Title: PA0533 (Probable transcriptional regulator), Pseudomonas aeruginosa

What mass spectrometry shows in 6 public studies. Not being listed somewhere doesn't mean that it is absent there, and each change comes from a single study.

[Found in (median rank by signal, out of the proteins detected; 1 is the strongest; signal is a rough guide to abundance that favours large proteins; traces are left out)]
- cultured cells (Pseudomonas aeruginosa with Pseudomonas phage WCHPA-P1) | rank 1500 of 3400 (1 study)
- cultured cells | rank 1800 of 3800 (4 studies, 1600 to 1900)
- cultured cells (Pseudomonas aeruginosa with Pseudomonas phage phiKZ) | rank 1600 of 2700 (1 study)